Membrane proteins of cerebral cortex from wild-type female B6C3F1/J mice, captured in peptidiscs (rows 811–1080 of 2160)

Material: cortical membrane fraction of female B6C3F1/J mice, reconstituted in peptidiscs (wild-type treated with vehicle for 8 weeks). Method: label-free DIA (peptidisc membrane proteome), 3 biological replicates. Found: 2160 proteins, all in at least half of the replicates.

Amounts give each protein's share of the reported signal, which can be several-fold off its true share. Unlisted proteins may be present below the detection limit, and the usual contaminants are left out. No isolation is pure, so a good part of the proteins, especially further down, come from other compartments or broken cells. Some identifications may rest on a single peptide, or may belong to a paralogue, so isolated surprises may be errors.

Ctnnd2 (Catenin delta-2): 87 ppm, annotated in: nucleus and cell junction; Vamp7 (Vesicle-associated membrane protein 7): 86 ppm, annotated in: cytoplasmic vesicle and secretory vesicle membrane; Scamp3 (Secretory carrier-associated membrane protein 3): 86 ppm, annotated in: membrane; Rps3 (Small ribosomal subunit protein uS3): 86 ppm, annotated in: cytoplasm and nucleus; Grm7 (Metabotropic glutamate receptor 7): 86 ppm, annotated in: cell membrane; Kcna3 (Potassium voltage-gated channel subfamily A member 3): 86 ppm, annotated in: cell membrane; Them6 (Protein THEM6): 86 ppm, annotated in: secreted; Slc7a14 (Solute carrier family 7 member 14): 85 ppm, annotated in: lysosome; Slc25a25 (Mitochondrial adenyl nucleotide antiporter SLC25A25): 85 ppm, annotated in: mitochondrion; Prkacb (cAMP-dependent protein kinase catalytic subunit beta): 85 ppm, annotated in: cytoplasm and cell membrane; Iglon5 (IgLON family member 5): 85 ppm, annotated in: secreted; Rab21 (Ras-related protein Rab-21): 84 ppm, annotated in: endoplasmic reticulum and Golgi; Hrh3 (Histamine H3 receptor): 84 ppm, annotated in: cell membrane; Mfn2 (Mitofusin-2): 84 ppm, annotated in: mitochondrion; Preb (Guanine nucleotide-exchange factor SEC12): 84 ppm, annotated in: endoplasmic reticulum and nucleus; Olfr1212 (Olfactory receptor): 84 ppm.
Micos13 (MICOS complex subunit MIC13): 84 ppm, annotated in: mitochondrion; Emc8 (ER membrane protein complex subunit 8): 83 ppm, annotated in: endoplasmic reticulum; Elavl3 (ELAV-like protein 3): 83 ppm; Anxa6 (Annexin A6): 83 ppm, annotated in: cytoplasm and melanosome; Chrm4 (Muscarinic acetylcholine receptor M4): 83 ppm, annotated in: cell membrane and postsynaptic cell membrane; Hepacam (Hepatic and glial cell adhesion molecule): 83 ppm, annotated in: cytoplasm and cell membrane; Slc6a9 (Sodium- and chloride-dependent glycine transporter 1): 83 ppm, annotated in: cell membrane; Syt12 (Synaptotagmin-12): 83 ppm, annotated in: cytoplasmic vesicle and secretory vesicle; Emc10 (ER membrane protein complex subunit 10): 83 ppm, annotated in: secreted and endoplasmic reticulum; Kcnc1 (Voltage-gated potassium channel KCNC1): 82 ppm, annotated in: cell membrane and cell projection; Prrt3 (Proline-rich transmembrane protein 3): 82 ppm, annotated in: membrane; Gng5 (Guanine nucleotide-binding protein G(I)/G(S)/G(O) subunit gamma-5): 82 ppm, annotated in: cell membrane; Stx16 (Syntaxin-16): 82 ppm, annotated in: Golgi; Svip (Small VCP/p97-interacting protein): 82 ppm, annotated in: membrane and smooth endoplasmic reticulum membrane; Eif4a2 (Eukaryotic initiation factor 4A-II): 82 ppm; Tm9sf3 (Transmembrane 9 superfamily member 3): 82 ppm, annotated in: membrane.
Micos10 (MICOS complex subunit Mic10): 82 ppm, annotated in: mitochondrion; Usp9x (Ubiquitin carboxyl-terminal hydrolase 9X): 81 ppm, annotated in: cytoplasm and cytosol; Actr10 (Actin-related protein 10): 81 ppm, annotated in: cytoplasm and cytoskeleton; Usp26 (Ubiquitin carboxyl-terminal hydrolase 26): 81 ppm, annotated in: nucleus and cytoplasm; Cacna2d1 (Voltage-dependent calcium channel subunit alpha-2/delta-1): 80 ppm, annotated in: membrane and cell membrane; Adgrl1 (Adhesion G protein-coupled receptor L1): 80 ppm; Prmt8 (Protein arginine N-methyltransferase 8): 80 ppm, annotated in: cell membrane; Homer1 (Homer protein homolog 1): 80 ppm, annotated in: cytoplasm and postsynaptic density; Pcdh10 (Protocadherin 10): 79 ppm; Amigo1 (Amphoterin-induced protein 1): 79 ppm, annotated in: cell membrane and perikaryon; Kif5c (Kinesin heavy chain isoform 5C): 79 ppm, annotated in: cytoplasm and cytoskeleton; Mtco1 (Cytochrome c oxidase subunit 1): 79 ppm, annotated in: mitochondrion; Necab2 (N-terminal EF-hand calcium-binding protein 2): 79 ppm, annotated in: cytoplasm and cell projection; Akirin2 (Akirin-2): 78 ppm, annotated in: nucleus and cytoplasm; Faah (Fatty-acid amide hydrolase 1): 78 ppm, annotated in: endoplasmic reticulum and Golgi; Cnrip1 (CB1 cannabinoid receptor-interacting protein 1): 78 ppm.
Vps26a (Vacuolar protein sorting-associated protein 26A): 77 ppm, annotated in: cytoplasm and endosome membrane; Cmtm4 (CKLF-like MARVEL transmembrane domain-containing protein 4): 77 ppm, annotated in: membrane; Slc25a10 (Mitochondrial dicarboxylate carrier): 77 ppm, annotated in: mitochondrion; Tardbp (TAR DNA-binding protein 43): 77 ppm, annotated in: nucleus and cytoplasm; Rpl15 (Large ribosomal subunit protein eL15): 77 ppm, annotated in: cytoplasm; Clptm1 (Putative lipid scramblase CLPTM1): 77 ppm, annotated in: membrane; Sypl1 (Synaptophysin-like protein 1): 76 ppm, annotated in: cytoplasmic vesicle membrane and melanosome; Nt5dc3 (5'-nucleotidase domain-containing protein 3): 76 ppm; Zmpste24 (CAAX prenyl protease 1 homolog): 76 ppm, annotated in: endoplasmic reticulum and nucleus; Pigs (GPI-anchor transamidase component PIGS): 76 ppm, annotated in: endoplasmic reticulum; Mapre2 (Microtubule-associated protein RP/EB family member 2): 76 ppm, annotated in: cytoplasm and cytoskeleton; Ppp1r9b (Neurabin-2): 76 ppm, annotated in: cytoplasm and cytoskeleton; Kars1 (Lysine--tRNA ligase): 76 ppm, annotated in: cytoplasm and cytosol; Lmbrd2 (G-protein coupled receptor-associated protein LMBRD2): 75 ppm, annotated in: cell membrane; Clcn3 (Chloride channel protein): 75 ppm; Marcks (Myristoylated alanine-rich C-kinase substrate): 75 ppm, annotated in: cell membrane and cytoplasm.
Hnrnpul2 (Heterogeneous nuclear ribonucleoprotein U-like protein 2): 75 ppm, annotated in: nucleus; Igsf21 (Immunoglobulin superfamily member 21): 75 ppm, annotated in: postsynaptic cell membrane; Ldha (L-lactate dehydrogenase A chain): 74 ppm, annotated in: cytoplasm; Add3 (Gamma-adducin): 74 ppm, annotated in: cytoplasm and cytoskeleton; Emc7 (Endoplasmic reticulum membrane protein complex subunit 7): 74 ppm, annotated in: endoplasmic reticulum; Lancl1 (Glutathione S-transferase LANCL1): 74 ppm, annotated in: cytoplasm and cell membrane; Ndufaf3 (NADH dehydrogenase [ubiquinone] 1 alpha subcomplex assembly factor 3): 74 ppm, annotated in: nucleus and mitochondrion; Adam11 (Disintegrin and metalloproteinase domain-containing protein 11): 74 ppm, annotated in: presynaptic cell membrane and perikaryon; Tspo (Translocator protein): 74 ppm, annotated in: mitochondrion and membrane; Cd34 (Hematopoietic progenitor cell antigen CD34): 74 ppm, annotated in: membrane; Mmgt1 (ER membrane protein complex subunit 5): 74 ppm, annotated in: endoplasmic reticulum and Golgi; Ywhab (14-3-3 protein beta/alpha): 74 ppm, annotated in: cytoplasm and melanosome; Ptpra (Receptor-type tyrosine-protein phosphatase alpha): 73 ppm; Myl6 (Myosin light polypeptide 6): 73 ppm, detected in 2 of 3; Abcg2 (Broad substrate specificity ATP-binding cassette transporter ABCG2): 73 ppm, annotated in: cell membrane and apical cell membrane; Majin (Membrane-anchored junction protein): 73 ppm, annotated in: nucleus and chromosome.
Trp53i11 (Tumor protein p53-inducible protein 11): 73 ppm, annotated in: membrane; Kir3dl1 (KIR-like receptor 1 KIRL1.1): 73 ppm; Pi4ka (Phosphatidylinositol 4-kinase alpha): 72 ppm, annotated in: cytoplasm and cell membrane; Cacnb3 (Voltage-dependent L-type calcium channel subunit beta-3): 72 ppm, annotated in: cytoplasm; Septin2 (Septin-2): 72 ppm, annotated in: cytoplasm and cytoskeleton; Cyp2a5 (Cytochrome P450 2A5): 72 ppm, annotated in: endoplasmic reticulum and microsome membrane; Rps2 (Small ribosomal subunit protein uS5): 72 ppm, annotated in: cytoplasm and nucleus; Dad1 (Dolichyl-diphosphooligosaccharide--protein glycosyltransferase subunit DAD1): 72 ppm, annotated in: endoplasmic reticulum; Dok2 (Docking protein 2): 71 ppm; Vti1b (Vesicle transport through interaction with t-SNAREs 1B homolog): 71 ppm; Pfn2 (Profilin-2): 71 ppm, annotated in: cytoplasm and cytoskeleton; Col8a1 (Collagen alpha-1(VIII) chain): 71 ppm, annotated in: secreted and extracellular space; Lnpk (Endoplasmic reticulum junction formation protein lunapark): 71 ppm, annotated in: endoplasmic reticulum; Mboat7 (Membrane-bound acylglycerophosphatidylinositol O-acyltransferase MBOAT7): 71 ppm, annotated in: endoplasmic reticulum; Aimp1 (Aminoacyl tRNA synthase complex-interacting multifunctional protein 1): 71 ppm, annotated in: nucleus and cytoplasm; Rps15a (Small ribosomal subunit protein uS8): 71 ppm, annotated in: cytoplasm and nucleus.
Hsph1 (Heat shock protein 105 kDa): 70 ppm, annotated in: cytoplasm and nucleus; Cyrib (CYFIP-related Rac1 interactor B): 70 ppm, annotated in: membrane and mitochondrion; Dync1i2 (Cytoplasmic dynein 1 intermediate chain 2): 70 ppm; Apoe (Apolipoprotein E): 70 ppm, annotated in: secreted and extracellular space; Orc3 (Origin recognition complex subunit 3): 70 ppm, annotated in: nucleus and chromosome; Snrnp70 (U1 small nuclear ribonucleoprotein 70 kDa): 70 ppm, annotated in: nucleus and nucleoplasm; Surf4 (Surfeit locus protein 4): 70 ppm, annotated in: endoplasmic reticulum and Golgi; Map1s (Microtubule-associated protein 1S): 70 ppm, annotated in: nucleus and cytoplasm; Rtcb (RNA-splicing ligase RtcB homolog): 70 ppm, annotated in: nucleus and cytoplasm; Slc25a23 (Mitochondrial adenyl nucleotide antiporter SLC25A23): 69 ppm, annotated in: mitochondrion; Cyp2d22 (Cytochrome P450): 69 ppm; Marchf5 (E3 ubiquitin-protein ligase MARCHF5): 69 ppm, annotated in: mitochondrion and endoplasmic reticulum; Bag6 (Large proline-rich protein BAG6): 69 ppm, annotated in: cytoplasm and cytosol; Gnal (Guanine nucleotide-binding protein G(olf) subunit alpha): 69 ppm, annotated in: cell membrane; Abhd16a (Phosphatidylserine lipase ABHD16A): 69 ppm, annotated in: membrane; Usp7 (Ubiquitin carboxyl-terminal hydrolase 7): 69 ppm, annotated in: nucleus and cytoplasm.
Kcnj3 (G protein-activated inward rectifier potassium channel 1): 69 ppm, annotated in: membrane; Tspan7 (Tetraspanin-7): 69 ppm, annotated in: membrane; Ppp1cb (Serine/threonine-protein phosphatase PP1-beta catalytic subunit): 69 ppm, annotated in: cytoplasm and nucleus; Emb (Embigin): 69 ppm, annotated in: cell membrane and synapse; G6pc3 (Glucose-6-phosphatase 3): 68 ppm, annotated in: endoplasmic reticulum; Plppr4 (Phospholipid phosphatase-related protein type 4): 68 ppm, annotated in: postsynaptic density membrane; Hsd17b11 (Estradiol 17-beta-dehydrogenase 11): 68 ppm, annotated in: endoplasmic reticulum and lipid droplet; Hmox2 (Heme oxygenase 2): 68 ppm, annotated in: microsome membrane and endoplasmic reticulum; Ryr2 (Ryanodine receptor 2): 68 ppm, annotated in: sarcoplasmic reticulum membrane; Prdx2 (Peroxiredoxin-2): 68 ppm, annotated in: cytoplasm; Usp46 (Ubiquitin carboxyl-terminal hydrolase 46): 68 ppm, annotated in: cytoplasm; Prss52 (Serine protease 52): 68 ppm, annotated in: membrane; Pacsin1 (Protein kinase C and casein kinase substrate in neurons protein 1): 68 ppm, annotated in: cytoplasm and cell projection; Rps29 (Small ribosomal subunit protein uS14): 68 ppm, annotated in: cytoplasm and cytosol; P2ry6 (P2Y purinoceptor 6): 68 ppm, annotated in: cell membrane; Tmem163 (Transmembrane protein 163): 68 ppm, annotated in: cytoplasmic vesicle and secretory vesicle.
Rab3gap1 (Rab3 GTPase-activating protein catalytic subunit): 68 ppm, annotated in: cytoplasm and endoplasmic reticulum; Tomm40l (Mitochondrial import receptor subunit TOM40B): 68 ppm, annotated in: mitochondrion; Slc12a9 (Solute carrier family 12 member 9): 67 ppm, annotated in: cell membrane and lysosome; Ddx3y (ATP-dependent RNA helicase DDX3Y): 67 ppm, annotated in: cytoplasm and nucleus; Opa3 (Optic atrophy 3 protein homolog): 67 ppm, annotated in: mitochondrion; Skp1 (S-phase kinase-associated protein 1): 67 ppm; Olfm2 (Noelin-2): 67 ppm; Farsa (Phenylalanine--tRNA ligase alpha subunit): 67 ppm, annotated in: cytoplasm; Rps19 (Small ribosomal subunit protein eS19): 67 ppm, annotated in: cytoplasm and nucleus; Gria1 (Glutamate receptor 1): 66 ppm, annotated in: cell membrane and endoplasmic reticulum; Ctnna1 (Catenin alpha-1): 66 ppm, annotated in: cytoplasm and cytoskeleton; Nme3 (Nucleoside diphosphate kinase 3): 66 ppm, annotated in: mitochondrion and cytoplasm; Tomm5 (Mitochondrial import receptor subunit TOM5 homolog): 66 ppm, annotated in: mitochondrion; Ddx1 (ATP-dependent RNA helicase DDX1): 66 ppm, annotated in: nucleus and cytoplasm; Trappc3 (Trafficking protein particle complex subunit 3): 66 ppm, annotated in: Golgi and endoplasmic reticulum; Cep170b (Centrosomal protein of 170 kDa protein B): 66 ppm.
Prpf19 (Pre-mRNA-processing factor 19): 66 ppm, annotated in: nucleus and nucleoplasm; Gsdma3 (Gasdermin-A3): 66 ppm, annotated in: cytoplasm and cytosol; Cat (Catalase): 66 ppm, annotated in: peroxisome; Clvs1 (Clavesin-1): 66 ppm, annotated in: Golgi and early endosome membrane; Hsdl1 (Inactive hydroxysteroid dehydrogenase-like protein 1): 65 ppm, annotated in: mitochondrion; Clcn6 (H(+)/Cl(-) exchange transporter 6): 65 ppm, annotated in: late endosome membrane; Sar1a/Sar1b (Small COPII coat GTPase SAR1A): 65 ppm, annotated in: endoplasmic reticulum and Golgi; Cyb5b (Cytochrome b5 type B): 65 ppm, annotated in: mitochondrion; Emc2 (ER membrane protein complex subunit 2): 65 ppm, annotated in: endoplasmic reticulum; Farsb (Phenylalanine--tRNA ligase beta subunit): 64 ppm, annotated in: cytoplasm; Gda (Guanine deaminase): 64 ppm; Timm10b (Mitochondrial import inner membrane translocase subunit Tim10 B): 64 ppm, annotated in: mitochondrion; Myadm (Myeloid-associated differentiation marker): 64 ppm, annotated in: membrane; Fam234b (Protein FAM234B): 64 ppm, annotated in: membrane and Golgi; Kcna4 (Potassium voltage-gated channel subfamily A member 4): 64 ppm, annotated in: cell membrane and cell projection; Plxna2 (Plexin-A2): 64 ppm, annotated in: cell membrane.
Rps8 (Small ribosomal subunit protein eS8): 64 ppm, annotated in: cytoplasm and membrane; Dgke (Diacylglycerol kinase epsilon): 64 ppm, annotated in: membrane and cytoplasm; Rps27/Rps27l (Small ribosomal subunit protein eS27): 64 ppm, annotated in: cytoplasm and nucleus; Prkce (Protein kinase C epsilon type): 63 ppm, annotated in: cytoplasm and cytoskeleton; Atl2 (Atlastin-2): 63 ppm, annotated in: endoplasmic reticulum; Rph3a (Rabphilin-3A): 63 ppm, annotated in: cytoplasmic vesicle and secretory vesicle; Fam131b (Protein FAM131B): 63 ppm; Lynx1 (Ly-6/neurotoxin-like protein 1): 63 ppm, annotated in: cell membrane and cell projection; Gabrb2 (Gamma-aminobutyric acid receptor subunit beta-2): 63 ppm, annotated in: postsynaptic cell membrane and cell membrane; Mapk4 (Mitogen-activated protein kinase 4): 63 ppm, annotated in: cytoplasm and nucleus; Asrgl1 (Isoaspartyl peptidase/L-asparaginase): 63 ppm, annotated in: cytoplasm; Cdip1 (Cell death-inducing p53-target protein 1): 63 ppm, annotated in: late endosome membrane and lysosome; Usp5 (Ubiquitin carboxyl-terminal hydrolase 5): 63 ppm, annotated in: cytoplasm and stress granule; Kcnc3 (Voltage-gated potassium channel KCNC3): 63 ppm, annotated in: cell membrane and presynaptic cell membrane; Slc22a23 (Solute carrier family 22 member 23): 63 ppm, annotated in: membrane; Dmtn (Dematin): 63 ppm, annotated in: cytoplasm and cytosol.
Clcn4 (H(+)/Cl(-) exchange transporter 4): 63 ppm, annotated in: early endosome membrane and late endosome membrane; Stt3a (Dolichyl-diphosphooligosaccharide--protein glycosyltransferase subunit STT3A): 63 ppm, annotated in: endoplasmic reticulum; Ppm1a (Protein phosphatase 1A): 63 ppm, annotated in: nucleus and cytoplasm; Afg3l2 (Mitochondrial inner membrane m-AAA protease component AFG3L2): 63 ppm, annotated in: mitochondrion; Slc6a3 (Sodium-dependent dopamine transporter): 62 ppm, annotated in: cell membrane and cell projection; Hnrnpa0 (Heterogeneous nuclear ribonucleoprotein A0): 62 ppm, annotated in: nucleus; Grk2 (Beta-adrenergic receptor kinase 1): 62 ppm, annotated in: cytoplasm and cell membrane; Clstn1 (Calsyntenin-1): 62 ppm, annotated in: postsynaptic cell membrane and endoplasmic reticulum; Ap3b2 (AP-3 complex subunit beta-2): 62 ppm, annotated in: cytoplasmic vesicle and clathrin-coated vesicle membrane; Hcn2 (Potassium/sodium hyperpolarization-activated cyclic nucleotide-gated channel 2): 62 ppm, annotated in: cell membrane; Cept1 (Choline/ethanolaminephosphotransferase 1): 61 ppm; Ywhah (14-3-3 protein eta): 61 ppm, annotated in: cytoplasm; Cacnb4 (Voltage-dependent L-type calcium channel subunit beta-4): 61 ppm; Ntng1 (Netrin-G1): 61 ppm, annotated in: cell membrane; Dhrs1 (Dehydrogenase/reductase SDR family member 1): 61 ppm, annotated in: endoplasmic reticulum; Baiap2 (BAR/IMD domain-containing adapter protein 2): 61 ppm, annotated in: cytoplasm and membrane.
Sema4a (Semaphorin-4A): 61 ppm, annotated in: cell membrane; Reep2 (Receptor expression-enhancing protein 2): 61 ppm, annotated in: membrane; Nceh1 (Neutral cholesterol ester hydrolase 1): 61 ppm, annotated in: cell membrane and microsome; Hnrnpc (Heterogeneous nuclear ribonucleoproteins C1/C2): 61 ppm, annotated in: nucleus; Tom1l2 (TOM1-like protein 2): 61 ppm; Hnrnpr (Heterogeneous nuclear ribonucleoprotein R): 61 ppm; Cav1 (Caveolin-1): 60 ppm, annotated in: Golgi and cell membrane; Folh1 (Glutamate carboxypeptidase 2): 60 ppm, annotated in: cell membrane; Npm1 (Nucleophosmin): 60 ppm, annotated in: nucleus and nucleolus; Ttc7b (Tetratricopeptide repeat protein 7B): 60 ppm, annotated in: cytoplasm and cytosol; Olfr1320 (cAMP-dependent protein kinase type II-alpha regulatory subunit): 60 ppm; Vti1a (Vesicle transport through interaction with t-SNAREs homolog 1A): 60 ppm; Lrrc4b (Leucine-rich repeat-containing protein 4B): 60 ppm, annotated in: membrane and presynaptic cell membrane; Dclk1 (Serine/threonine-protein kinase DCLK1): 60 ppm; Copa (Coatomer subunit alpha): 60 ppm, annotated in: cytoplasm and Golgi; Pithd1 (PITH domain-containing protein 1): 60 ppm, annotated in: cytoplasm.
Agl (4-alpha-glucanotransferase): 59 ppm; Llcfc1 (Sperm-egg fusion protein LLCFC1): 59 ppm, annotated in: secreted; Scn4b (Sodium channel regulatory subunit beta-4): 59 ppm, annotated in: cell membrane; Cyp46a1 (Cholesterol 24-hydroxylase): 59 ppm, annotated in: endoplasmic reticulum and microsome membrane; Spast (Spastin): 59 ppm, annotated in: membrane and endoplasmic reticulum; Tubb2b (Tubulin beta-2B chain): 59 ppm, annotated in: cytoplasm and cytoskeleton; Tbc1d24 (TBC1 domain family member 24): 59 ppm, annotated in: cell membrane and cytoplasm; Dctn2 (Dynactin subunit 2): 59 ppm, annotated in: cytoplasm and cytoskeleton; Frrs1l (DOMON domain-containing protein FRRS1L): 58 ppm, annotated in: cell membrane and synapse; Coro2b (Coronin-2B): 58 ppm, annotated in: cytoplasm and cytoskeleton; Myef2 (Myelin expression factor 2): 58 ppm, annotated in: nucleus; Slc12a4 (Solute carrier family 12 member 4): 58 ppm, annotated in: cell membrane; Ncln (BOS complex subunit NCLN): 58 ppm, annotated in: endoplasmic reticulum; Get3 (ATPase GET3): 58 ppm, annotated in: cytoplasm and endoplasmic reticulum; Atl3 (Atlastin-3): 58 ppm, annotated in: endoplasmic reticulum; Caprin1 (Caprin-1): 58 ppm, annotated in: cytoplasm and cytoplasmic ribonucleoprotein granule.
Rps13 (Small ribosomal subunit protein uS15): 57 ppm, annotated in: cytoplasm and nucleus; Rab11b (Ras-related protein Rab-11B): 57 ppm, annotated in: recycling endosome membrane and cytoplasmic vesicle; Epb41l2 (Band 4.1-like protein 2): 57 ppm; Itfg1 (T-cell immunomodulatory protein): 57 ppm, annotated in: secreted and membrane; Aldh3a2 (Aldehyde dehydrogenase family 3 member A2): 57 ppm, annotated in: membrane and microsome membrane; Lmna (Prelamin-A/C): 57 ppm, annotated in: nucleus and nucleoplasm; Tmem68 (DGAT1/2-independent enzyme synthesizing storage lipids): 57 ppm, annotated in: endoplasmic reticulum; Cds1 (Phosphatidate cytidylyltransferase 1): 57 ppm, annotated in: endoplasmic reticulum; Madd (MAP kinase-activating death domain protein): 57 ppm, annotated in: cell membrane and cytoplasm; Stim1 (Stromal interaction molecule 1): 57 ppm, annotated in: cell membrane and endoplasmic reticulum; Adck1 (AarF domain-containing protein kinase 1): 57 ppm, annotated in: mitochondrion; Capn2 (Calpain-2 catalytic subunit): 57 ppm, annotated in: cytoplasm and cell membrane; Ap1b1 (AP complex subunit beta): 57 ppm; Acsl1 (Long-chain-fatty-acid--CoA ligase 1): 57 ppm, annotated in: mitochondrion and peroxisome; Pnpla8 (Calcium-independent phospholipase A2-gamma): 56 ppm, annotated in: endoplasmic reticulum and mitochondrion; Pacs1 (Phosphofurin acidic cluster sorting protein 1): 56 ppm, annotated in: Golgi.
Nomo1 (BOS complex subunit NOMO1): 56 ppm, annotated in: endoplasmic reticulum; Phyhip (Phytanoyl-CoA hydroxylase-interacting protein): 56 ppm; Src (Proto-oncogene tyrosine-protein kinase Src): 56 ppm, annotated in: cell membrane and mitochondrion; Pzp (Pregnancy zone protein): 56 ppm, annotated in: secreted; Ddb1 (DNA damage-binding protein 1): 56 ppm, annotated in: cytoplasm and nucleus; Slc22a17 (Solute carrier family 22 member 17): 55 ppm, annotated in: cell membrane and vacuole; Itm2c (Integral membrane protein 2C): 55 ppm, annotated in: lysosome and cell membrane; Myh10 (Myosin-10): 55 ppm, annotated in: cell projection and lamellipodium; Hnrnpd (Heterogeneous nuclear ribonucleoprotein D0): 55 ppm, annotated in: nucleus and cytoplasm; Kcnj10 (ATP-sensitive inward rectifier potassium channel 10): 55 ppm, annotated in: membrane and basolateral cell membrane; Gnai3 (Guanine nucleotide-binding protein G(i) subunit alpha-3): 55 ppm, annotated in: cytoplasm and cell membrane; Mlc1 (Membrane protein MLC1): 55 ppm, annotated in: membrane and cell membrane; Pcyox1 (Prenylcysteine oxidase 1): 55 ppm, annotated in: lysosome; Plppr2 (Phospholipid phosphatase-related protein type 2): 55 ppm; Neo1 (Neogenin): 54 ppm; Hpca (Neuron-specific calcium-binding protein hippocalcin): 54 ppm, detected in 2 of 3, annotated in: cytoplasm and cytosol.
Fkbp8 (Peptidyl-prolyl cis-trans isomerase FKBP8): 54 ppm, annotated in: mitochondrion; Adcy2 (Adenylate cyclase type 2): 54 ppm, annotated in: membrane and cell membrane; Nefh (Neurofilament heavy polypeptide): 54 ppm, annotated in: cytoplasm and cytoskeleton; Ttyh3 (Protein tweety homolog 3): 54 ppm, annotated in: cell membrane; Oxr1 (Oxidation resistance protein 1): 54 ppm, annotated in: mitochondrion and nucleus; Syt3 (Synaptotagmin-3): 54 ppm; Rab3gap2 (Rab3 GTPase-activating protein non-catalytic subunit): 54 ppm, annotated in: cytoplasm and endoplasmic reticulum; Emc4 (ER membrane protein complex subunit 4): 54 ppm, annotated in: endoplasmic reticulum; Nbea (Neurobeachin): 53 ppm, annotated in: membrane and endomembrane system; Slc27a4 (Long-chain fatty acid transport protein 4): 53 ppm, annotated in: endoplasmic reticulum; Copg2 (Coatomer subunit gamma-2): 53 ppm, annotated in: cytoplasm and cytosol; Ilf2 (Interleukin enhancer-binding factor 2): 53 ppm, annotated in: nucleus and nucleolus; Emc3 (ER membrane protein complex subunit 3): 53 ppm, annotated in: endoplasmic reticulum; Lpcat4 (Lysophospholipid acyltransferase LPCAT4): 53 ppm, annotated in: endoplasmic reticulum.